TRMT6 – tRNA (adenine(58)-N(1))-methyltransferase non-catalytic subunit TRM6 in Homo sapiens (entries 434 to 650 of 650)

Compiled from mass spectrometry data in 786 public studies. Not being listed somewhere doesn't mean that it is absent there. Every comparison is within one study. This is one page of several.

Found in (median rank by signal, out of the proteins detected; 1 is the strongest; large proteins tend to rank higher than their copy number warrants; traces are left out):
- Burkitt lymphoma tumor	rank 3100 of 4900 (1 study)
- BJ-5ta cells	rank 3600 of 6400 (1 study)
- CD8+ CAR-T cells	rank 3600 of 6400 (1 study)
- A1847 cells	rank 3000 of 4400 (1 study)
- trophoblast stem cells	rank 3300 of 5200 (2 studies, 2800 to 3700)
- LPS141 cells	rank 3700 of 6600 (1 study)
- iPSC-derived cardiomyocytes	rank 3700 of 6500 (3 studies, 3100 to 3700)
- KM12C cells	rank 3800 of 6800 (1 study)
- synovial fibroblasts	rank 3500 of 6000 (1 study)
- iPSC-derived macrophages	rank 3900 of 7200 (2 studies, 3600 to 4200)
- NCI-H2030 cells	rank 3500 of 5600 (2 studies, 3300 to 3700)
- exocrine pancreas	rank 3800 of 6700 (1 study)
- pelvis bone marrow	rank 3500 of 5500 (1 study)
- proximal tubular epithelial cells	rank 3800 of 6400 (1 study)
- bone marrow plasma cells	rank 3600 of 5900 (1 study)
- OV231 cells	rank 4000 of 7200 (1 study)
- PEO1 cells	rank 3800 of 6300 (1 study)
- HFF-1 cells (Homo sapiens with Human betaherpesvirus 5)	rank 3400 of 5100 (1 study)
- metastatic pancreatic ductal adenocarcinoma tumor	rank 4000 of 7000 (1 study)
- AML blasts	rank 3600 of 5800 (2 studies, 2700 to 4500)
- iPSC-derived cardiac cells	rank 4000 of 6800 (1 study)
- iPSC-derived midbrain progenitor cells	rank 3900 of 6700 (1 study)
- A-498 cells	rank 4100 of 7400 (1 study)
- CaOV3 cells	rank 3400 of 5000 (1 study)
- blastocyst	rank 3700 of 5800 (1 study)
- iPSC-derived retinal pigment epithelium	rank 4200 of 7600 (1 study)
- HEL cells	rank 3600 of 5500 (1 study)
- LM3 cells	rank 3600 of 5300 (1 study)
- lentoid bodies	rank 4600 of 8700 (1 study)
- midbrain organoids	rank 3900 of 6300 (1 study)
- bronchial epithelial cells	rank 3700 of 5500 (1 study)
- H441 cells	rank 4400 of 7600 (1 study)
- bone marrow mesenchymal stromal cells	rank 3900 of 5800 (1 study)
- bronchial epithelial cells (Homo sapiens with Severe acute respiratory syndrome coronavirus 2)	rank 3700 of 5400 (1 study)
- KM12SM cells	rank 4200 of 6700 (1 study)
- enteroids	rank 4100 of 6300 (1 study)
- organotypic epidermis	rank 4200 of 6700 (1 study)
- HFFF-TERT fibroblasts (Homo sapiens with human cytomegalovirus)	rank 3900 of 5800 (1 study)
- cholangiocytes	rank 4400 of 7500 (1 study)
- HFF-1 cells	rank 4400 of 7200 (2 studies, 3400 to 5500)
- liver sinusoidal endothelial cells	rank 4300 of 6800 (1 study)
- mesangial cells	rank 4300 of 6800 (1 study)
- HUVEC	rank 4200 of 6500 (5 studies, 2800 to 5700)
- iPSC-derived astrocytes (Homo sapiens with JC polyomavirus)	rank 4600 of 7600 (1 study)
- dermal fibroblasts	rank 4100 of 5900 (3 studies, 3900 to 5600)
- prostate cancer organoids	rank 4500 of 7100 (1 study)
- pancreas	rank 4300 of 6400 (1 study)
- THP-1 macrophages	rank 4300 of 6300 (2 studies, 3800 to 4800)
- transplanted colon organoids	rank 4500 of 6700 (1 study)
- cardiac organoids	rank 4500 of 6600 (1 study)
- retinal pigment epithelium	rank 4700 of 7100 (1 study)
- hepatic stellate cells	rank 4400 of 6400 (1 study)
- THP-1 macrophages (Homo sapiens with Vaccinia virus)	rank 4700 of 7200 (1 study)
- synovial membrane	rank 4700 of 7000 (1 study)
- microglia	rank 4900 of 7200 (1 study)
- liver metastasis	rank 4800 of 7000 (1 study)
- cerebral organoids	rank 4800 of 6800 (5 studies, 2300 to 5000)
- brain endothelial cells	rank 5400 of 8500 (1 study)
- aortic endothelial cells	rank 5500 of 8600 (1 study)
- kidney endothelial cells	rank 5800 of 8500 (1 study)

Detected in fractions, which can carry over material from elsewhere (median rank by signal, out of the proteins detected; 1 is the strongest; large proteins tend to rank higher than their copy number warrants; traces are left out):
- RT4 cells, amyloid fraction	rank 250 of 1300 (1 study)
- fibroblasts, nucleus	rank 1100 of 6600 (1 study)
- fibroblasts, nucleus (Homo sapiens with Murine respirovirus)	rank 1100 of 6600 (1 study)
- metastatic melanoma tissue, extracellular vesicles	rank 1100 of 6000 (1 study)
- Huh7 cells, cytoplasm	rank 1200 of 5700 (1 study)
- HEK293T cells, microsomes	rank 1400 of 6400 (1 study)
- fibroblasts, cytosol (Homo sapiens with Murine respirovirus)	rank 1400 of 5900 (1 study)
- naive pluripotent stem cells, chromatin	rank 1400 of 5600 (1 study)
- K562 cells, NP-40-soluble fraction	rank 1500 of 5400 (1 study)
- fibroblasts, cytosol	rank 1600 of 6100 (1 study)

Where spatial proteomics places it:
- cytosol (UniProt gives nucleus)	U2OS cells, Flp-In 293 cells, CFBE41o- cells, A549 cells
- nucleus	NCI-H1568 cells, NCI-H1975 cells, NCI-H2009 cells, NCI-H727 cells, liver, SGBS adipocytes
- high-density nucleosol, including ribosome	HCC827 cells, MCF7 cells, NCI-H322 cells, U251 cells

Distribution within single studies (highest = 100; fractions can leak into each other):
- HCC1937 cells 100, HCC1569 cells 96, HCC1187 cells 94, SK-BR-3 cells 83, down to MCF7 cells 57
- HCC38 cells 100, SUM149PT cells 75, BT-20 cells 69, T47D cells 68, down to HCC1419 cells 40
- U-937 cells 100, UT-7 cells 91, PL-21 cells 83, MOLM-13 cells 65, down to ML-2 cells 27
- RPMI-7951 cells 100, SK-MEL-3 cells 100, G-361 cells 90, SH-4 cells 75, down to SK-MEL-1 cells 32
- COR-L24 cells 100, SU.86.86 cells 78, KYSE-270 cells 57, TT cells 50
- HEK293T cells 100, U2OS cells 89, HCT116 cells 55, RPE1 cells 53
- HuH-6 cells 100, HLE cells 71, HLF cells 64, HepG2 cells 62, down to SNU-387 cells 26
- SK-MEL-147 cells 100, SK-MEL-2 cells 76, Jurkat cells 76, BLM cells 58, down to MCF7 cells 26
- Huh-6 cells 100, HLE cells 71, HLF cells 64, HepG2 cells 62, down to SNU-387 cells 26
- JHOC-5 cells 100, ES-2 cells 96, NIH:OVCAR-3 cells 68, OVSAHO cells 58, down to KURAMOCHI cells 29
- fractions of neural stem cells: cytosol 100, whole 88, nucleus 44
- MOLM-16 cells 100, K562 cells 70, NOMO-1 cells 44
- fractions of HEK293T cells: microsomes 100, whole 98, REEP5-positive ER membrane vesicles 28
- fractions of HEK293T cells: microsomes 100, whole 68, SEC61b-positive ER membrane vesicles 46

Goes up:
- nsp15 H235A EndoU mutant vs wild-type SARS-CoV-2 (72 h) — human stem cell-derived lung alveolar type II epithelial cells — quantified only in H235A 72h (n=3)
- nsp15 K290A EndoU mutant vs wild-type SARS-CoV-2 (72 h) — human stem cell-derived lung alveolar type II epithelial cells — quantified only in K290A 72h (n=3)
- HIV-1 and SARS-CoV-2 co-infection vs mock — primary human brain astrocytes cultured from healthy cortical tissue — 1.4× (n=3)
- triple-negative breast tumor vs matched adjacent non-tumor tissue — surgically resected breast tissue from patients with triple-negative breast cancer — 1.6× (n=9)
- DZNep vs vehicle, SARS-CoV infected — primary normal human bronchial epithelial cells (NHBE) grown in culture — 1.5× (n=6)
- colon tumour vs non-tumour mucosa — extracellular vesicles isolated from the interstitium of human colon tissue — 3.5× (n=10)
- colorectal cancer vs adenoma — colorectal carcinoma tissue vs colorectal adenoma tissue — 1.6× (n=30)
- neoplastic parenchyma vs histologically healthy acinar parenchyma — microdissected parenchymal regions of pancreas from pancreatic ductal adenocarcinoma patients — 2.4× (n=9)
- invasive carcinoma vs FOXJ1-negative epithelium — laser-microdissected epithelial cells from human fallopian tube lesions and high-grade serous carcinoma — 2.7× (n=6)
- hypoxia (1% O2, 1 week) vs normoxia (21% O2) — human HEK293 wild-type cells — 1.6× (n=3)
- MG132 vs DMSO in cysteine-free medium — human HEK293T cells — 1.6× (n=4)
- HNF4A DNA-binding domain deletion vs wild type, at day 9 — hepatic progenitor cells (day 9 of differentiation) derived from human embryonic stem cells — 2.1× (n=4)
- HCMV infection (48 h) vs mock, in wild-type cells — human HFF-1 foreskin fibroblasts — 1.7× (n=4)
- HCMV infection (72 h) vs mock, in wild-type cells — human HFF-1 foreskin fibroblasts — 1.6× (n=4)
- HCMV infection (48 h) vs mock, in ZAP knockout cells — human HFF-1 foreskin fibroblasts — 1.6× (n=4)
- HCMV infection (72 h) vs mock, in ZAP knockout cells — human HFF-1 foreskin fibroblasts — 1.8× (n=4)
- iPSC 201B7 vs parental dermal fibroblasts — human induced pluripotent stem cells 201B7 vs human dermal fibroblasts HDF1388 in culture — 2.8× (n=3)
- chronic BRAF-inhibitor resistant vs parental, both DMSO-treated — human K029A melanoma cells — 1.5× (n=3)
- imatinib-resistant ImR vs parental K562, both drug-free — human K562 chronic myeloid leukemia cells and their imatinib-resistant derivative ImR — 1.4× (n=4)
- hepatocellular carcinoma tumor vs adjacent non-tumor tissue — liver tissue from patients with hepatocellular carcinoma — 2.3× (n=124)
- lymphocyte-rich hepatocellular carcinoma vs adjacent normal tissue — formalin-fixed paraffin-embedded liver tissue from patients with hepatocellular carcinoma — 2.6× (n=13)
- lung tumor vs normal tumor-adjacent tissue — lung tissue of non-small cell lung cancer patients — 1.5× (n=25)
- large cell neuroendocrine carcinoma vs adenocarcinoma — early-stage non-small cell lung cancer tumours — 1.5× (n=10)
- stimulation (anti-CD3/CD28, IL-12, IL-18, 18 h) vs IL-2 only — IL-2 expanded human MAIT cells isolated from blood and cultured — 1.5× (n=4)
- M1 polarization (LPS + IFN-gamma) vs M2 polarization (IL-4 + IL-13) — in vitro polarized macrophages derived from blood monocytes of healthy donors — 2.8× (n=3)
- 5 uM brequinar (7 days) vs DMSO — human PaTu-8902 pancreatic cancer cells — 1.6× (n=3)
- 12 h after enzymatic dissociation vs undissociated monolayer — human induced pluripotent stem cell-derived retinal pigment epithelium monolayers — 1.3× (n=3)
- 48 h after enzymatic dissociation vs undissociated monolayer — human induced pluripotent stem cell-derived retinal pigment epithelium monolayers — 1.7× (n=3)
- 32 °C vs 37 °C in non-silencing control cells — human U-2 OS osteosarcoma cells — 1.6× (n=4)
- stage T2-T3 grade 3 vs stage Ta grade 1 tumours — urothelial bladder cancer tissue from patients — 1.7× (n=6)

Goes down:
- 6 Gy irradiation (48 h) vs untreated, in PBRM1 knockout cells — human 1BR3-hTERT immortalized fibroblasts — 1.5× (n=2)
- gefitinib (48 h) vs untreated, both with control siRNA — human A431 epidermoid carcinoma cells — 1.4× (n=3)
- osteogenic induction for 14 days vs growth medium (day 0), mock control cells — human ASC/TERT1 adipose-derived mesenchymal stem cells carrying an empty vector — 2.1× (n=3)
- EBV infection (14 days) vs uninfected — primary B cells isolated from human peripheral blood and cultured — 1.5× (n=3)
- EBV infection (28 days) vs uninfected — primary B cells isolated from human peripheral blood and cultured — 1.4× (n=3)
- cortical organoids (IDMA medium) vs undifferentiated iPSCs — 10-week cortical organoids differentiated from human induced pluripotent stem cells vs human induced pluripotent stem cells (UCLiOO017-A-1 line) — 2.2× (n=3)
- cortical organoids (BrainPhys medium) vs undifferentiated iPSCs — 10-week cortical organoids differentiated from human induced pluripotent stem cells vs human induced pluripotent stem cells (UCLiOO017-A-1 line) — 2.5× (n=3)
- 14 days of differentiation (PBS) vs undifferentiated — human neural stem cells differentiated in culture for 14 days vs human neural stem cells in culture — 1.7× (n=3)
- YRDC knockdown vs control knockdown, both in high threonine medium — human GSC456 glioblastoma stem cells — 1.4× (n=4)
- MVO26630 (AEP inhibitor, 24 h) vs untreated — human HEK293 cells — 1.6× (n=3)
- COX6B1 knockout vs wild type — human HEK293 cells — 2.5× (n=3)
- chronic heat stress 39 °C for 4 days vs 37 °C, wild type — human HEK293T cells — 2.1× (n=3)
- chronic heat stress 39 °C for 4 days vs 37 °C, Hsp90α knockout — human HEK293T cells — 1.9× (n=3)
- 14 days on 2D polystyrene vs day 0 — CD34-positive hematopoietic stem cells from mobilized peripheral blood of healthy donors, expanded in vitro — 1.6× (n=4)
- 14 days on 3D PDMS scaffolds vs day 0 — CD34-positive hematopoietic stem cells from mobilized peripheral blood of healthy donors, expanded in vitro — 1.6× (n=4)
- day 7 vs day 0 of differentiation — human imBMEP-A immortalized bone marrow erythroid progenitor cells — 3.1× (n=8)
- DMAG-17 (3 days) vs untreated — proliferative early-passage human IMR90 lung fibroblasts — 1.7× (n=3)
- serum starvation (0.01% FBS, 1 day) vs complete medium — proliferative early-passage human IMR90 lung fibroblasts — 1.7× (n=3)
- induced hepatocytes vs iPSCs, both control — induced hepatocytes differentiated from human iPSCs in culture vs human induced pluripotent stem cells — 1.8× (n=5)
- Ngn2-induced neurons (18 days) vs hiPSCs — human hiPSC-derived Ngn2-induced neurons vs human hiPSCs — 1.8× (n=2)
- day 2 vs day 0 of neuronal differentiation — H9 human embryonic stem cells differentiating into induced neurons by NGN2 induction — 1.5× (n=2)
- day 4 vs day 0 of neuronal differentiation — H9 human embryonic stem cells differentiating into induced neurons by NGN2 induction — 1.5× (n=2)
- day 6 vs day 0 of neuronal differentiation — H9 human embryonic stem cells differentiating into induced neurons by NGN2 induction — 1.7× (n=2)
- day 8 vs day 0 of neuronal differentiation — H9 human embryonic stem cells differentiating into induced neurons by NGN2 induction — 1.3× (n=2); this study has 2 more such comparisons
- day 60 vs day 5 of maturation, wild type — human iPSC-derived cardiomyocytes — 4.9× (n=3)
- day 60 vs day 5 of maturation, cTnC D65A mutant — human iPSC-derived cardiomyocytes — 9.6× (n=3)
- day 7 of neuronal differentiation vs undifferentiated iPSCs — human KOLF2.1J iPSCs differentiated into neurons in culture — 1.8× (n=5)
- day 10 of neuronal differentiation vs undifferentiated iPSCs — human KOLF2.1J iPSCs differentiated into neurons in culture — 2.3× (n=5)
- day 14 of neuronal differentiation vs undifferentiated iPSCs — human KOLF2.1J iPSCs differentiated into neurons in culture — 2.8× (n=5)
- day 21 of neuronal differentiation vs undifferentiated iPSCs — human KOLF2.1J iPSCs differentiated into neurons in culture — 3.1× (n=5)
- day 28 of neuronal differentiation vs undifferentiated iPSCs — human KOLF2.1J iPSCs differentiated into neurons in culture — 3.5× (n=5)
- day 5 vs day 0 of doxycycline-induced NGN3 differentiation — human NGN3-inducible iPSC-derived neurons (NGN3m line) differentiated in culture — 1.6× (n=3)
- day 5 vs day 3 of doxycycline-induced NGN3 differentiation — human NGN3-inducible iPSC-derived neurons (NGN3m line) differentiated in culture — 1.8× (n=3)
- day 11 of differentiation vs day 0 iPSCs — human Ff-I01 iPSCs differentiated into hepatocyte-like cells in 2D culture — 1.4× (n=3)
- day 13 of differentiation vs day 0 iPSCs — human Ff-I01 iPSCs differentiated into hepatocyte-like cells in 2D culture — 2× (n=3)
- day 17 of differentiation vs day 0 iPSCs — human Ff-I01 iPSCs differentiated into hepatocyte-like cells in 2D culture — 3.7× (n=2)
- day 21 of differentiation vs day 0 iPSCs — human Ff-I01 iPSCs differentiated into hepatocyte-like cells in 2D culture — 2.6× (n=3)
- apical-out suspension culture vs Matrigel culture, both in differentiation medium for 6 days — human jejunal enteroids derived from adult stem cells — 2.1× (n=4)
- differentiation day 4 (96 h) vs proliferating myoblasts (day -1) — immortalized human KM155C25 skeletal muscle satellite cells — 1.4× (n=3)
- LNCaP prostate cancer cells vs benign RWPE-1 cells, both in MEM — human LNCaP prostate cancer cells vs human RWPE-1 benign prostate epithelial cells — 2× (n=3)
- day 15 of differentiation vs day 0, wild type — human LUHMES cells differentiated towards neurons in culture — 2.2× (n=3)
- M1 macrophages vs monocytes — monocyte-derived myeloid cells from healthy human blood donors vs monocytes from healthy human blood donors — 4.1× (n=3)
- palbociclib (7 days) vs DMSO, in serum-containing medium — human MDA-MB-231 breast cancer cells — 1.9× (n=2)
- palbociclib (7 days) vs DMSO, serum-free medium for the last 24 h — human MDA-MB-231 breast cancer cells — 1.7× (n=3)
- MDA-MB-231 triple-negative breast cancer cells vs non-tumorigenic MCF-10A cells — human MDA-MB-231 breast cancer cells vs human MCF-10A breast epithelial cells — 1.8× (n=9)
- radioresistant vs parental (radiosensitive) — human MDA-MB-231 triple-negative breast cancer cells — 1.6× (n=3)
- day 3 vs day 0 of neuronal induction, 2D culture — human ReNcell neural stem cells differentiated into neurons — 1.9× (n=2)
- day 8 vs day 0 of neuronal induction, 2D culture — human ReNcell neural stem cells differentiated into neurons — 2.8× (n=2)
- day 18 vs day 0 of neuronal induction, 2D culture — human ReNcell neural stem cells differentiated into neurons — 2.3× (n=2)
- day 3 vs day 0 of neuronal induction, 3D culture — human ReNcell neural stem cells differentiated into neurons — 1.4× (n=2); this study has 2 more such comparisons
- palbociclib 6 days vs 2 days — human RPE1 cells arrested in G1 with palbociclib — 1.4× (n=3)
- retinoic acid in 10% FBS for 6 days vs undifferentiated — human SH-SY5Y neuroblastoma cells — 1.7× (n=3)
- FB23-2 (8 µM, 24 h) vs DMSO — patient-derived SU-DIPGXIII diffuse midline glioma cells — 1.8× (n=3)
- oxaliplatin vs untreated, both with OGT knockdown — human SW620 colorectal cancer cells — 3.8× (n=3)

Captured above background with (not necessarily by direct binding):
- BirA*-TLK2 pull-down vs BirA* alone — streptavidin pull-downs of biotinylated proteins from human AD-293 cells transiently expressing BirA* fusions, grown with biotin — 2.2× (n=9)
- modified AMANZI A RNA pull-down vs sense control RNA pull-down — RNA pull-downs from nuclear extract of human cultured cells — 2.8× (n=3)
- unmodified AMANZI A RNA pull-down vs sense control RNA pull-down — RNA pull-downs from nuclear extract of human cultured cells — 3.3× (n=3)
- AMANZI G RNA pull-down vs sense control RNA pull-down — RNA pull-downs from nuclear extract of human cultured cells — 3× (n=3)
- IQGAP3 promoter region 1 DNA pull-down vs control pull-down — biotinylated DNA pull-downs from nuclear extracts of human glioblastoma stem cells — 8.6× (n=2)
- IQGAP3 promoter region 2 DNA pull-down vs control pull-down — biotinylated DNA pull-downs from nuclear extracts of human glioblastoma stem cells — 8.2× (n=2)
- STG-p62 pull-down vs p62 knockout pull-down — GFP-Trap pull-downs from the cytosolic fraction of human Hap1 cells — 2.2× (n=3)
- ZCCHC4-GFP pull-down vs GFP alone — anti-GFP pull-downs from human HEK293 cells expressing ZCCHC4-GFP vs anti-GFP pull-downs from human HEK293 cells expressing GFP — quantified only in ZCCHC4-GFP (n=6)
- G73,74A FUBI-eS30-StHA pull-down vs HASt-GFP pull-down — StrepTactin pull-downs from human HEK293 Flp-In T-REx cells — quantified only in G73,74A mutant (n=3)
- G74V FUBI-eS30-StHA pull-down vs HASt-GFP pull-down — StrepTactin pull-downs from human HEK293 Flp-In T-REx cells — quantified only in G74V mutant (n=3)
- AMP-Rlig1 pull-down vs bead control, unstressed cells — pull-downs with recombinant AMP-Rlig1 from lysates of human HEK293 Rlig1-knockout cells vs pull-downs with beads alone from lysates of human HEK293 Rlig1-knockout cells — 6.1× (n=3)
- AMP-Rlig1 pull-down vs bead control, menadione-treated cells — pull-downs with recombinant AMP-Rlig1 from lysates of human HEK293 Rlig1-knockout cells vs pull-downs with beads alone from lysates of human HEK293 Rlig1-knockout cells — 4.8× (n=3)
- P525L eGFP-FUS co-IP vs FLAG-eGFP control co-IP — anti-GFP co-IPs from human HEK293T cells expressing eGFP-tagged proteins — quantified only in P525L FUS (n=3)
- anti-HA DICER IP vs anti-MYC control IP, both mock-infected — immunoprecipitates from Dicer-knockout HEK293T cells stably expressing FLAG-HA-tagged human DICER — 4.2× (n=3, technical repeats)
- StrepII-GIGYF2 pull-down vs mock transfection beads — StrepII pull-downs from human HEK293T cells — 3.7× (n=3)
- StrepII-GIGYF2 pull-down from spliceostatin A-treated cells vs mock transfection beads — StrepII pull-downs from human HEK293T cells — 3.4× (n=3)
- Strep-Nsp8 (with Nsp7) pull-down vs mock-transfected control pull-down — Strep pull-downs from human HEK293T cells — quantified only in Strep-Nsp8 with Nsp7 (n=3)
- CEP70 CC1-2 fragment pull-down vs RAF1 control pull-down — anti-FLAG pull-downs from human HEK293T cells transfected with N-terminal Strep-Flag-tagged constructs — 4× (n=6)
- FLAG-SpCas9 wild type pull-down vs FLAG empty vector — anti-FLAG pull-downs from human HEK293T cells — 3.7× (n=3)
- FLAG-SpCas9 EAAE mutant pull-down vs FLAG empty vector — anti-FLAG pull-downs from human HEK293T cells — 2.5× (n=2)
- EV RNA-tagged pull-down vs control, 5 h co-incubation — RNA-binding protein pull-downs from human Jurkat T cells co-incubated with EVs from RBE cells — quantified only in EV RNA 5 h (n=3)
- Menin-GFP pull-down vs control agarose beads, VTP-50469 treated cells — nuclear extract pull-downs from human MV4-11 cells expressing doxycycline-induced Menin-GFP — quantified only in VTP Menin-GFP (n=3)
- TMEM9B-AS1 RNA pull-down vs negative control RNA pull-down — RNA pull-downs from differentiated primary human skeletal muscle myotubes — quantified only in TMEM9B-AS1 RNA (n=3)
- BirA*-KRasG12V pull-down vs BirA* alone, cells on plastic dishes — streptavidin pull-downs from a human pancreatic cell line (KP4, Suit-2 or h6c7) expressing BirA* constructs — 2.5× (n=3)
- TurboID-TAp53β pull-down vs TurboID alone — streptavidin pull-downs from human U2OS Flp-In T-REx cells expressing TurboID fusions, induced with tetracycline for 24 h — 13× (n=3)
- TurboID-TAp53γ pull-down vs TurboID alone — streptavidin pull-downs from human U2OS Flp-In T-REx cells expressing TurboID fusions, induced with tetracycline for 24 h — 2.9× (n=3)
- TurboID-Δ133p53α pull-down vs TurboID alone — streptavidin pull-downs from human U2OS Flp-In T-REx cells expressing TurboID fusions, induced with tetracycline for 24 h — 5.2× (n=3)
- TurboID-Δ133p53β pull-down vs TurboID alone — streptavidin pull-downs from human U2OS Flp-In T-REx cells expressing TurboID fusions, induced with tetracycline for 24 h — 3.4× (n=3)
- TurboID-Δ40p53α pull-down vs TurboID alone — streptavidin pull-downs from human U2OS Flp-In T-REx cells expressing TurboID fusions, induced with tetracycline for 24 h — 11× (n=3)

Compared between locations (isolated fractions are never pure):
- nucleus vs cytoplasm in mock-infected cells — Homo sapiens cultured cells — 1.9× higher (n=4)
- exomeres vs extracellular vesicle pellet, 2D culture — conditioned medium of human DiFi colorectal cancer cells — 2.8× lower (n=3)
- supermeres vs extracellular vesicle pellet, 2D culture — conditioned medium of human DiFi colorectal cancer cells — 22× lower (n=3)
- supermeres vs extracellular vesicle pellet, 3D culture — conditioned medium of human DiFi colorectal cancer cells — quantified only in EV pellet 3D (n=3)
- fibroblasts vs iPSCs — Homo sapiens — 1.3× lower (n=3)
- foreskin fibroblasts vs H9 embryonic stem cells — Homo sapiens — 1.4× lower (n=3)
- foreskin fibroblasts vs HS980 embryonic stem cells — Homo sapiens — 1.3× lower (n=3)
- nuclear vs cytoplasmic fraction, mock-infected — Homo sapiens foreskin fibroblasts — 1.9× lower (n=3)
- immortalized HCMEC/D3 cells vs primary HBMVEC — Homo sapiens — 1.5× higher (n=3)
- HCT116 vs HCT15 cells, both with BSA vehicle — Homo sapiens — 2.2× lower (n=6)
- microsomes vs cell lysate — human HEK293T cells expressing cleavable epitope-tagged SEC61b — 1.4× higher (n=3)
- HT-29 cells vs iPSCs — Homo sapiens — 1.3× higher (n=3)
- KURAMOCHI vs NIHOVCAR3 cells — Homo sapiens — 2.3× lower (n=6)
- nucleus vs whole cell input — human neural stem cells — 1.8× lower (n=4)
- nucleus vs cytosol — human neural stem cells — 2.3× lower (n=4)
- RKO cells vs iPSCs — Homo sapiens — 1.6× higher (n=3)

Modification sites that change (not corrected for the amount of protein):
- K488 acetylation (Q9UJA5): HDAC3 knockout with catalytically inactive HDAC3 vs wild type — human HAP1 cells — 1.4× lower (n=3)